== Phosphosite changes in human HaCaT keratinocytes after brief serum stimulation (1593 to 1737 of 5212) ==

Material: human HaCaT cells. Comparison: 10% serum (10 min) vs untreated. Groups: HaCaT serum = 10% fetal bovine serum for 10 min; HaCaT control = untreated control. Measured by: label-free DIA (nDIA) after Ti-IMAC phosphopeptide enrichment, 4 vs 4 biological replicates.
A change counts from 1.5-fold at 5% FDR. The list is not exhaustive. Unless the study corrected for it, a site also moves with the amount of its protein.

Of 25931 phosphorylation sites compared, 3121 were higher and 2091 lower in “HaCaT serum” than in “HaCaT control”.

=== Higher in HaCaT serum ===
gene,residue,accession,factor,same_direction_in,q
CLASP2,S8,O75122,12-fold,4/4,0.03
PLA2G4A,S729,P47712,12-fold,4/4,1e-05
ANKIB1,S891,Q9P2G1,12-fold,4/4,0.01
ITPKB,S43,P27987,12-fold,4/4,0.005
TNRC6B,S1091,Q9UPQ9,12-fold,4/4,0.006
UBE4B,S31,O95155,12-fold,4/4,0.01
NUP214,S610,P35658,12-fold,4/4,0.008
SPINDOC,S148,Q9BUA3,12-fold,4/4,0.04
ARFGEF1,S1079,Q9Y6D6,12-fold,4/4,0.01
MICAL1,S1057,Q8TDZ2,12-fold,4/4,0.0003
NEK9,T333,Q8TD19,12-fold,4/4,4e-06
EFR3A,S220,Q14156,12-fold,4/4,0.01
EHBP1,S1058,Q8NDI1,12-fold,4/4,0.001
ARFGAP1,S246,Q8N6T3,12-fold,4/4,0.001
BNC1,S429,Q01954,12-fold,4/4,0.0003
ARHGAP35,S589,Q9NRY4,12-fold,4/4,7e-06
EP300,S285,Q09472,12-fold,4/4,0.03
BAHD1,S121,Q8TBE0,12-fold,4/4,1e-05
LYST,S2627,Q99698,12-fold,4/4,0.0003
JUP,S170,P14923,11-fold,4/4,0.003
SH3BP4,S271,Q9P0V3,11-fold,4/4,0.0003
ZBTB2,S178,Q8N680,11-fold,4/4,0.01
RBBP8,T450,Q99708,11-fold,4/4,0.007
KIF15,S1141,Q9NS87,11-fold,4/4,0.002
GRIP1,S996,Q9Y3R0,11-fold,4/4,0.02
KIF7,S1289,Q2M1P5,11-fold,4/4,0.04
ZFYVE26,S144,Q68DK2,11-fold,4/4,0.04
RBM14,S620,Q96PK6,11-fold,4/4,2e-05
NOS1,S1417,P29475,11-fold,4/4,0.0007
SETD2,S1068,Q9BYW2,11-fold,4/4,0.001
PROSER2,S8,Q86WR7,11-fold,4/4,0.02
PWP1,S485,Q13610,11-fold,4/4,7e-06
PRKCD,S304,Q05655,11-fold,4/4,0.003
ZC3H13,S25,Q5T200,11-fold,4/4,0.02
ZNF592,S78,Q92610,11-fold,4/4,0.0004
HSPB1,S65,P04792,11-fold,4/4,0.0006
SHROOM4,S299,Q9ULL8,11-fold,4/4,0.0009
PRKD2,S206,Q9BZL6,11-fold,4/4,0.05
MBOAT2,T474,Q6ZWT7,11-fold,4/4,0.0006
HOXA3,S148,O43365,11-fold,4/4,0.05
KIRREL1,S645,Q96J84,11-fold,4/4,0.02
DUSP16,S501,Q9BY84,11-fold,4/4,0.0003
PHKB,S34,Q93100,11-fold,4/4,0.003
RNF10,S128,Q8N5U6,11-fold,4/4,0.04
VPS26B,S319,Q4G0F5,11-fold,4/4,0.006
MAP3K3,S337,Q99759,11-fold,4/4,0.003
SBNO1,S692,A3KN83,11-fold,4/4,0.02
MICAL3,S685,Q7RTP6,11-fold,4/4,0.005
MAP7D1,S496,Q3KQU3,11-fold,4/4,0.0007
ZMYND8,S1124,Q9ULU4,11-fold,4/4,6e-05
BAG4,S245,O95429,11-fold,4/4,0.001
DAP,S91,P51397,11-fold,4/4,0.03
PHF14,S835,O94880,11-fold,4/4,2e-05
CLIP4,S581,Q8N3C7,11-fold,4/4,0.007
ARHGAP23,S1230,Q9P227,11-fold,4/4,0.04
RANBP2,S1509,P49792,11-fold,4/4,4e-06
KATNIP,S185,O60303,11-fold,4/4,0.04
ARFGAP3,S451,Q9NP61,11-fold,4/4,0.004
NIPBL,S256,Q6KC79,11-fold,4/4,0.03
SCFD1,S504,Q8WVM8,11-fold,4/4,0.02
N4BP1,S425,O75113,11-fold,4/4,0.01
CAMKK1,S475,Q8N5S9,11-fold,4/4,2e-05
BORCS8,S118,Q96FH0,11-fold,4/4,0.009
PPP2R3A,S505,Q06190,11-fold,4/4,0.006
DMD,S3552,P11532,11-fold,4/4,0.006
FBXO46,T195,Q6PJ61,11-fold,4/4,0.02
FUBP3,T76,Q96I24,11-fold,4/4,9e-05
NEDD4L,T367,Q96PU5,11-fold,4/4,0.03
IFIT5,S392,Q13325,10-fold,4/4,0.03
CTDSPL2,S9,Q05D32,10-fold,4/4,0.04
NRG1,S444,Q02297,10-fold,4/4,0.03
TNRC18,S2771,O15417,10-fold,4/4,0.002
DGKZ,S635,Q13574,10-fold,4/4,0.02

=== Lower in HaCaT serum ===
gene,residue,protein_id,factor,same_direction_in,q
ZYX,S259,Q15942,5.3-fold,4/4,0.003
CUX1,S1237,P39880,5.3-fold,4/4,0.04
DSG2,S700,Q14126,5.3-fold,4/4,0.004
CCDC120,S302,Q96HB5,5.3-fold,4/4,0.004
MKI67,S1740,P46013,5.3-fold,4/4,0.04
BRWD3,S1466,Q6RI45,5.3-fold,4/4,0.006
TRIM29,T158,Q14134,5.3-fold,4/4,0.04
ERC1,S17,Q8IUD2,5.3-fold,4/4,0.02
TNS4,S7,Q8IZW8,5.3-fold,4/4,0.02
MAPKBP1,S18,O60336,5.3-fold,4/4,0.0005
AHNAK2,S2331,Q8IVF2,5.2-fold,4/4,0.002
ARHGEF37,S665,A1IGU5,5.2-fold,4/4,0.0004
IGSF9,S782,Q9P2J2,5.2-fold,4/4,0.01
PAXX,S5,Q9BUH6,5.2-fold,4/4,0.002
SIPA1L1,S1255,O43166,5.2-fold,4/4,0.001
SLC8A1,S392,P32418,5.2-fold,4/4,0.009
CRYBG3,S2272,Q68DQ2,5.2-fold,4/4,0.004
SRSF8,S173,Q9BRL6,5.2-fold,4/4,0.02
NACA,S2054,E9PAV3,5.2-fold,4/4,0.04
WDR20,S447,Q8TBZ3,5.2-fold,4/4,0.009
BRPF1,S922,P55201,5.2-fold,4/4,0.04
AFDN,S1172,P55196,5.2-fold,4/4,0.006
SLK,S341,Q9H2G2,5.2-fold,4/4,0.01
TMCC3,S242,Q9ULS5,5.1-fold,4/4,0.02
AGFG1,T177,P52594,5.1-fold,4/4,5e-05
DCBLD2,Y621,Q96PD2,5.1-fold,4/4,0.001
MYBL2,T505,P10244,5.1-fold,4/4,0.003
RC3H1,S690,Q5TC82,5.1-fold,4/4,0.0009
PHLDA2,S144,Q53GA4,5-fold,4/4,0.001
CCSER1,S649,Q9C0I3,5-fold,4/4,0.0005
CDC42EP1,S77,Q00587,5-fold,4/4,0.05
LATS2,S342,Q9NRM7,5-fold,4/4,0.02
MARK3,T549,P27448,5-fold,4/4,0.0004
HIVEP3,S1433,Q5T1R4,5-fold,4/4,0.004
MARVELD2,S140,Q8N4S9,5-fold,4/4,0.009
ERCC6L,T797,Q2NKX8,5-fold,4/4,0.01
PLEKHG5,S846 and/or S851 and/or S855,O94827,5-fold,4/4,0.03
ARHGAP31,S476,Q2M1Z3,4.9-fold,4/4,0.006
RTKN,S543,Q9BST9,4.9-fold,4/4,0.0006
ARHGAP45,S592,Q92619,4.9-fold,4/4,0.0008
CEP170,S122,Q5SW79,4.9-fold,4/4,0.04
RNF31,S437,Q96EP0,4.9-fold,4/4,0.01
KAT6A,S1136,Q92794,4.9-fold,4/4,0.03
STAU2,S486,Q9NUL3,4.9-fold,4/4,0.0003
TRAF7,T82,Q6Q0C0,4.9-fold,4/4,0.04
KIF21A,T581,Q7Z4S6,4.9-fold,4/4,0.002
S1PR5,S340,Q9H228,4.9-fold,4/4,0.009
GAS2L1,S479,Q99501,4.9-fold,4/4,0.03
TNIK,T581,Q9UKE5,4.9-fold,4/4,0.01
TCOF1,T173,Q13428,4.8-fold,4/4,0.02
TOR1AIP2,S188,Q8NFQ8,4.8-fold,4/4,0.02
ARHGAP17,S667,Q68EM7,4.8-fold,4/4,0.001
FRMD4B,S639,Q9Y2L6,4.8-fold,4/4,0.002
FAM83H,S828,Q6ZRV2,4.8-fold,4/4,0.0002
CEP78,S656,Q5JTW2,4.7-fold,4/4,0.03
SSR1,S268,P43307,4.7-fold,4/4,0.006
SMARCA5,T113,O60264,4.7-fold,4/4,0.02
TAB3,S409,Q8N5C8,4.7-fold,4/4,0.04
MARF1,S760,Q9Y4F3,4.7-fold,4/4,0.001
MGRN1,S515,O60291,4.7-fold,4/4,0.0003
NELFB,T330,Q8WX92,4.7-fold,4/4,0.03
ATXN2,S624,Q99700,4.7-fold,4/4,0.007
LARP4B,Y596,Q92615,4.7-fold,4/4,0.02
AFAP1L2,T635,Q8N4X5,4.7-fold,4/4,0.002
RGS3,S1044,P49796,4.6-fold,4/4,0.0001
SCEL,S199,O95171,4.6-fold,4/4,0.005
FOXO3,S7,O43524,4.6-fold,4/4,0.002
SGO1,S507,Q5FBB7,4.6-fold,4/4,0.03
CEP152,S1507,O94986,4.6-fold,4/4,0.003
FILIP1L,T994,Q4L180,4.6-fold,4/4,0.004
MIEF1,S79,Q9NQG6,4.6-fold,4/4,0.001
ZDHHC5,S398,Q9C0B5,4.6-fold,4/4,0.007